Title: C11orf54 (Ester hydrolase C11orf54) in Homo sapiens (entries 1 to 266 of 799)

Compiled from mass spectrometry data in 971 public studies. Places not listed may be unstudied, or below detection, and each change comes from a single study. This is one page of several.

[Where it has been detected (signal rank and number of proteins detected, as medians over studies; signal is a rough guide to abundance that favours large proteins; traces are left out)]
• kidney tubulointerstitium  no. 190 of 6800 (1 study)
• kidney cortex  no. 170 of 4600 (2 studies, 140 to 200)
• kidney  no. 150 of 2700 (10 studies, middle half 99 to 220)
• sweat  no. 140 of 920 (2 studies, 140 to 150)
• hepatocyte spheroids  no. 280 of 3200 (3 studies, 250 to 770)
• primary hepatocytes  no. 350 of 4900 (3 studies, 240 to 390)
• kidney tubules  no. 410 of 5000 (1 study)
• choroid plexus organoids  no. 490 of 6300 (1 study)
• NCI-H660 cells  no. 630 of 9500 (1 study)
• tubulointerstitium  no. 230 of 1300 (1 study)
• exocrine pancreas  no. 530 of 5800 (2 studies, 390 to 680)
• liver  no. 480 of 4700 (20 studies, middle half 380 to 780)
• hepatocytes  no. 450 of 3500 (7 studies, 200 to 620)
• bone marrow plasma cells  no. 480 of 3900 (1 study)
• jejunal mucosa  no. 660 of 6400 (1 study)
• intestinal organoid monolayers (Homo sapiens with microbial community)  no. 650 of 6300 (1 study)
• articular chondrocytes  no. 700 of 7200 (1 study)
• jejunal enterocytes  no. 660 of 6200 (1 study)
• motor cortex  no. 490 of 3000 (1 study)
• liver spheroids  no. 560 of 3600 (2 studies, 500 to 610)
• bile  no. 440 of 2000 (2 studies, 300 to 580)
• cervical squamous cell carcinoma cells  no. 820 of 6300 (1 study)
• urine  no. 410 of 1500 (9 studies, middle half 380 to 820)
• kidney organoids  no. 650 of 3800 (2 studies, 380 to 920)
• retinal pigment epithelium  no. 900 of 7100 (1 study)
• colon goblet cells  no. 900 of 6800 (1 study)
• glomeruli  no. 440 of 1600 (3 studies, 380 to 630)
• anterior lens capsule  no. 830 of 5500 (1 study)
• prostate tumor orthograft (Homo sapiens with Mus musculus)  no. 610 of 3000 (1 study)
• HepaRG cells  no. 540 of 2200 (3 studies, 410 to 680)
• mobilized peripheral blood CD34+ cells  no. 1000 of 8300 (1 study)
• adrenal medulla  no. 570 of 2400 (1 study)
• prostate cancer cells  no. 1200 of 9600 (1 study)
• pancreatic cancer cell lines  no. 700 of 3500 (1 study)
• carotid artery  no. 570 of 2200 (1 study)
• pancreatic islets  no. 860 of 4700 (3 studies, 860 to 880)
• dermal interstitial fluid  no. 470 of 1300 (1 study)
• CaOV3 cells  no. 920 of 5000 (1 study)
• teratoma  no. 760 of 3400 (1 study)
• bronchoalveolar lavage fluid  no. 580 of 2000 (3 studies, 450 to 2600)
• UMRC-2 cells  no. 650 of 2400 (1 study)
• endometrium  no. 830 of 4000 (1 study)
• leukemic stem/progenitor cells  no. 1200 of 7800 (1 study)
• myocardium  no. 1000 of 6000 (1 study)
• heart left ventricle  no. 1000 of 5500 (3 studies, 820 to 1500)
• type 1 skeletal muscle fibers  no. 600 of 1900 (1 study)
• cultured adipocytes  no. 1100 of 6000 (1 study)
• prostate cancer organoids  no. 1200 of 7100 (1 study)
• stratum corneum  no. 840 of 3500 (1 study)
• small intestine epithelium  no. 420 of 890 (1 study)
• colon mucosa  no. 870 of 3700 (4 studies, 700 to 1200)
• femoral artery  no. 860 of 3600 (1 study)
• Panc 10.05 cells  no. 1100 of 5500 (1 study)
• H441 cells  no. 1300 of 7700 (2 studies, 1200 to 1400)
• medulla oblongata  no. 780 of 2900 (1 study)
• type 2 skeletal muscle fibers  no. 640 of 1900 (1 study)
• BeWo b30 cells  no. 930 of 4000 (1 study)
• feces  no. 360 of 610 (1 study)
• infrarenal aorta  no. 720 of 2300 (1 study)
• MEG-01 cells  no. 1300 of 7300 (2 studies, 1200 to 1300)
• iPSC-derived retinal pigment epithelium  no. 1300 of 7600 (1 study)
• ovarian tumor  no. 1300 of 7300 (3 studies, 1000 to 1600)
• pancreas  no. 780 of 2600 (7 studies, 35 to 1000)
• ocular surface  no. 620 of 1600 (1 study)
• chronic lymphocytic leukemia cells  no. 970 of 3800 (3 studies, 890 to 1600)
• semen  no. 440 of 780 (1 study)
• urinary bladder  no. 1100 of 4600 (1 study)
• HMy2.C1R cells  no. 1400 of 7700 (1 study)
• tear fluid  no. 870 of 3000 (5 studies, 410 to 970)
• intestine  no. 740 of 2200 (1 study)
• HFFF-TERT fibroblasts (Homo sapiens with human cytomegalovirus)  no. 1200 of 5800 (1 study)
• nasal epithelium ALI culture  no. 1100 of 4300 (1 study)
• colorectal tumor  no. 1200 of 5100 (4 studies, 930 to 2700)
• KURAMOCHI cells  no. 1200 of 5100 (1 study)
• left atrium  no. 1200 of 5300 (1 study)
• aortic valve  no. 1000 of 3800 (1 study)
• skin organoid epidermis  no. 1400 of 7100 (1 study)
• SW1990 cells  no. 1400 of 7000 (1 study)
• Purkinje cells  no. 980 of 3400 (1 study)
• air-liquid interface bronchial epithelial cultures (Homo sapiens with Rhinovirus C)  no. 740 of 1900 (1 study)
• sperm  no. 1100 of 4000 (7 studies, 800 to 2900)
• CD34+ hematopoietic stem/progenitor cells  no. 1400 of 7000 (1 study)
• LP-1 cells  no. 1500 of 8100 (1 study)
• lymph node  no. 760 of 2000 (1 study)
• glomerulus  no. 730 of 1800 (5 studies, 390 to 1900)
• skin tumor  no. 1400 of 6500 (1 study)
• blood neutrophils  no. 1100 of 4000 (6 studies, 540 to 1400)
• lung adenocarcinoma  no. 1200 of 4800 (2 studies, 700 to 1800)
• retina  no. 1100 of 4100 (2 studies, 950 to 1300)
• NUGC cells  no. 840 of 2200 (1 study)
• HCC1937 cells  no. 1100 of 4100 (1 study)
• nasal epithelium ALI culture (Homo sapiens with Severe acute respiratory syndrome coronavirus 2)  no. 1200 of 4300 (1 study)
• HT-29 cells  no. 1600 of 8300 (4 studies, 790 to 2900)
• liver metastasis  no. 1500 of 7000 (1 study)
• Huh-7 Lunet cells  no. 940 of 2700 (1 study)
• OPM-2 cells  no. 1600 of 8100 (1 study)
• meningioma  no. 840 of 2100 (1 study)
• C3A cells  no. 1100 of 3400 (1 study)
• epidermis  no. 930 of 2600 (1 study)
• CD4+ T cells  no. 1300 of 5300 (2 studies, 1100 to 1600)
• sputum  no. 770 of 1800 (2 studies, 580 to 960)
• saliva  no. 520 of 780 (2 studies, 470 to 560)
• VL-17A cells  no. 1400 of 6100 (1 study)
• lung tumor  no. 1400 of 5700 (4 studies, 1200 to 1500)
• thoracic aorta  no. 1500 of 6800 (1 study)
• skeletal muscle fibers  no. 830 of 2000 (6 studies, 460 to 1000)
• decidua  no. 810 of 1900 (1 study)
• KG-1a cells  no. 1500 of 6000 (1 study)
• subcutaneous adipose tissue  no. 1200 of 3900 (3 studies, 960 to 2600)
• white matter  no. 1100 of 3100 (4 studies, 860 to 1300)
• left ventricle  no. 1300 of 5000 (5 studies, 980 to 1900)
• cartilage chondrocytes  no. 1100 of 3100 (1 study)
• OVSAHO cells  no. 1300 of 5000 (1 study)
• Panc-1 cells  no. 1500 of 5900 (7 studies, 1200 to 3700)
• right atrium  no. 1400 of 5200 (2 studies, 1100 to 1600)
• AML blasts  no. 1500 of 5800 (2 studies, 1100 to 1800)
• brain organoids (Homo sapiens with Oropouche virus)  no. 1400 of 5200 (1 study)
• colorectal adenoma  no. 1500 of 6300 (2 studies, 1200 to 1900)
• H1299 cells  no. 1600 of 7300 (3 studies, 1500 to 2800)
• neutrophils  no. 1100 of 3100 (4 studies, 760 to 2200)
• organotypic epidermis  no. 1600 of 6700 (1 study)
• peripheral blood leukocytes  no. 1200 of 4100 (1 study)
• right ventricle myocardium  no. 1000 of 2600 (1 study)
• hepatocyte-like cells  no. 1100 of 3300 (1 study)
• thymus  no. 1100 of 3100 (1 study)
• platelets  no. 1100 of 3300 (6 studies, 960 to 2100)
• SK-N-BE(2)-C cells  no. 1400 of 4700 (1 study)
• synovial fibroblasts  no. 1500 of 6000 (1 study)
• pancreatic ductal adenocarcinoma xenograft (Homo sapiens with Mus musculus)  no. 1100 of 2800 (1 study)
• blood  no. 950 of 2200 (2 studies, 550 to 1400)
• skeletal muscle  no. 960 of 2200 (15 studies, middle half 860 to 1100)
• LNCaP cells  no. 1600 of 6000 (7 studies, 600 to 2200)
• lymph node perfusate  no. 800 of 1500 (1 study)
• olfactory bulb  no. 1100 of 2700 (1 study)
• medulloblastoma  no. 1900 of 7700 (2 studies, 720 to 3000)
• exocrine pancreas parenchyma  no. 1100 of 2500 (1 study)
• ileum  no. 1300 of 3500 (1 study)
• jejunal enteroids  no. 1800 of 6700 (1 study)
• SW620 cells  no. 1800 of 6700 (4 studies, 1500 to 3000)
• AsPC-1 cells  no. 1400 of 4000 (3 studies, 1200 to 1600)
• microglia  no. 1800 of 7200 (1 study)
• iPSC-derived macrophages  no. 1500 of 4500 (4 studies, 690 to 1700)
• cultured cancer cells  no. 2000 of 8300 (1 study)
• induced hepatocytes  no. 1700 of 5900 (1 study)
• small airway  no. 1100 of 2600 (1 study)
• umbilical cord blood  no. 1000 of 2200 (1 study)
• pancreatic stroma  no. 990 of 2000 (1 study)
• aortic smooth muscle cells  no. 1600 of 5300 (1 study)
• Merkel cell carcinoma xenograft tumor (Homo sapiens with Mus musculus)  no. 2300 of 11000 (1 study)
• iPSC-derived endothelial cells  no. 1800 of 6700 (1 study)
• brain  no. 1600 of 5100 (3 studies, 1000 to 1900)
• HepG2 cells  no. 1900 of 7200 (15 studies, middle half 1500 to 2600)
• prostate  no. 1100 of 2500 (4 studies, 440 to 1400)
• Ishikawa cells  no. 1400 of 3900 (1 study)
• IMR-90 cells  no. 1900 of 7500 (1 study)
• visceral adipose tissue  no. 900 of 1600 (1 study)
• cardiac endothelial cells  no. 2100 of 8400 (1 study)
• ABC-1 cells  no. 1300 of 3300 (1 study)
• thyroid  no. 1000 of 1900 (3 studies, 800 to 1300)
• stem cell-derived cardiomyocyte aggregates  no. 1400 of 4000 (1 study)
• peripheral blood mononuclear cells  no. 1800 of 5900 (5 studies, 880 to 4300)
• adipocytes  no. 1400 of 3700 (2 studies, 1000 to 1800)
• heart  no. 1500 of 4200 (3 studies, 1100 to 1700)
• CD4+CCR6+ T cells  no. 1600 of 5000 (1 study)
• colon submucosa/wall  no. 1300 of 3000 (1 study)
• dorsolateral prefrontal cortex  no. 1200 of 2800 (1 study)
• right atrial appendage  no. 1500 of 3900 (1 study)
• uterine fluid  no. 1200 of 2400 (1 study)
• telencephalic organoids  no. 1800 of 5900 (1 study)
• MO3.13 cells  no. 1200 of 2600 (2 studies, 1000 to 1300)
• HPAC cells  no. 1500 of 4100 (2 studies, 1300 to 1700)
• cerebellum  no. 1400 of 3800 (3 studies, 1400 to 2000)
• stem cell-derived islets  no. 1600 of 4700 (1 study)
• UM-UC-3 cells  no. 1500 of 4100 (2 studies, 1400 to 1700)
• tumor interstitial fluid  no. 1100 of 2200 (1 study)
• T47D cells  no. 1500 of 4300 (8 studies, middle half 1000 to 2300)
• Ramos cells  no. 1800 of 5500 (4 studies, 970 to 3900)
• T-ALL cells  no. 2000 of 7500 (1 study)
• PL45 cells  no. 1200 of 2500 (1 study)
• colorectal cancer organoids  no. 1900 of 6200 (3 studies, 1600 to 2400)
• lung  no. 1600 of 4700 (7 studies, 840 to 2200)
• thyroid gland  no. 1500 of 4100 (2 studies, 1300 to 1800)
• dermal fibroblasts  no. 1700 of 5000 (5 studies, 1100 to 2100)
• thrombus  no. 1200 of 2300 (1 study)
• PC-3 cells  no. 1900 of 6400 (9 studies, middle half 1800 to 2400)
• Hs 766T cells  no. 1300 of 2700 (1 study)
• kidney endothelial cells  no. 2200 of 8500 (1 study)
• rectal cancer  no. 1500 of 4000 (1 study)
• gingival crevicular fluid (Homo sapiens with microbial community)  no. 1200 of 2500 (1 study)
• endothelial colony forming cells  no. 2200 of 8300 (1 study)
• double-positive cells  no. 1900 of 5800 (1 study)
• cerebral cortex  no. 1800 of 5500 (4 studies, 710 to 2500)
• LUHMES cells  no. 1700 of 4700 (2 studies, 1600 to 1800)
• mature monocyte-derived dendritic cells  no. 1500 of 3800 (1 study)
• interventricular septum  no. 1800 of 5400 (1 study)
• B-ALL cells  no. 1100 of 1800 (1 study)
• metastatic tumor  no. 1100 of 2100 (1 study)
• Capan-2 cells  no. 1200 of 2400 (3 studies, 950 to 1400)
• CD34+ bone marrow cells  no. 1600 of 4100 (1 study)
• low-grade serous ovarian carcinoma cell lines  no. 1900 of 5500 (1 study)
• frontal cortex  no. 1600 of 3900 (4 studies, 900 to 2200)
• MM.1S cells  no. 1900 of 5900 (7 studies, 1000 to 5000)
• breast tumor  no. 1700 of 4700 (4 studies, 1500 to 2600)
• MKL-1 cells (Homo sapiens with Merkel cell polyomavirus)  no. 1600 of 3900 (1 study)
• conventional CD4+ T cells  no. 1400 of 3000 (1 study)
• 22Rv1 cells  no. 1800 of 5100 (6 studies, 740 to 4000)
• blood platelets  no. 1400 of 3000 (2 studies, 1200 to 1600)
• Huh7 cells  no. 2200 of 7500 (8 studies, middle half 1700 to 2700)
• H1688 cells  no. 1200 of 2200 (1 study)
• lung endothelial cells  no. 2400 of 8500 (1 study)
• colon cancer cells  no. 2000 of 6100 (1 study)
• KM12SM cells  no. 2100 of 6700 (1 study)
• CD8+ T cells  no. 1200 of 2400 (2 studies, 1200 to 1300)
• NCI-H838 cells  no. 1400 of 3100 (1 study)
• SET-2 cells  no. 2000 of 5900 (1 study)
• bone marrow mesenchymal stromal cells  no. 2000 of 5800 (1 study)
• MDA-MB-415 cells  no. 1600 of 4000 (1 study)
• nasal secretions  no. 960 of 1400 (1 study)
• ventricular zone  no. 1300 of 2600 (1 study)
• KARPAS-45 cells  no. 1500 of 3400 (1 study)
• lentoid bodies  no. 2400 of 8700 (1 study)
• brainstem organoids  no. 1400 of 3000 (1 study)
• esophagus  no. 2000 of 5800 (3 studies, 1400 to 2500)
• monocyte-derived macrophages  no. 2000 of 5700 (6 studies, 890 to 4700)
• cerebral organoids  no. 2100 of 6500 (6 studies, 1000 to 3300)
• Caco-2 cells  no. 1700 of 3900 (2 studies, 1500 to 1800)
• vertebra  no. 2000 of 5700 (1 study)
• testis  no. 2000 of 5700 (1 study)
• monocyte-derived mature dendritic cells  no. 1600 of 3900 (1 study)
• HEK293A cells  no. 1800 of 4400 (1 study)
• Mono-Mac-6 cells  no. 2000 of 6000 (1 study)
• glioblastoma cells  no. 2100 of 6400 (5 studies, 550 to 3700)
• CD3+ T cells  no. 1500 of 3100 (1 study)
• adrenal gland  no. 2100 of 6300 (3 studies, 800 to 2800)
• circulating osteoprogenitor cells  no. 1400 of 2900 (1 study)
• A549 cells (Homo sapiens with Influenza A virus)  no. 2200 of 7100 (4 studies, 2200 to 5500)
• skin  no. 1500 of 3000 (9 studies, middle half 790 to 2100)
• duodenum  no. 1000 of 1500 (1 study)
• pancreatic β-like cell spheroids  no. 1300 of 2400 (1 study)
• pancreatic duct-like organoids  no. 1900 of 5200 (2 studies, 1600 to 2200)
• OE19 cells  no. 1500 of 3200 (1 study)
• left ventricle myocardium  no. 1400 of 2700 (2 studies)
• meninges  no. 1400 of 2800 (2 studies)
• LGG275 astrocytoma cells  no. 2000 of 5300 (1 study)
• Huh1 cells  no. 2100 of 5900 (2 studies, 1700 to 2400)
• glioma stem cells  no. 2300 of 7000 (3 studies, 2300 to 2400)
• T cells  no. 1400 of 2500 (2 studies, 1300 to 1400)
• EBC-1 cells  no. 1900 of 5000 (2 studies, 1300 to 2600)
• iPSC-derived microglia  no. 1900 of 4800 (4 studies, 1300 to 2600)
• ovarian carcinoma  no. 1800 of 4400 (1 study)
• occipital cortex  no. 1700 of 3800 (1 study)
• KM12C cells  no. 2300 of 6800 (1 study)
• brown adipocytes  no. 1500 of 3100 (1 study)
• hepatic progenitor cells  no. 1600 of 3400 (1 study)
• RD cells  no. 2400 of 7700 (2 studies, 1600 to 3200)
• T24 cells  no. 2400 of 7700 (2 studies, 2100 to 2700)
• neurons  no. 2100 of 5800 (1 study)
• colon  no. 1800 of 4400 (6 studies, 1000 to 2700)
• parietal cortex  no. 1700 of 3700 (1 study)
• substantia nigra  no. 2000 of 5000 (2 studies, 1600 to 2400)
• peripheral blood leukemia cells  no. 2100 of 5600 (3 studies, 1900 to 2600)
• iPSC-derived myoblasts  no. 2100 of 5700 (1 study)
• monocytes  no. 1700 of 3900 (1 study)
• skull  no. 2000 of 5100 (1 study)
• naive pluripotent stem cells  no. 1800 of 4300 (1 study)
• HCT-15 cells  no. 2200 of 5900 (2 studies, 1500 to 2800)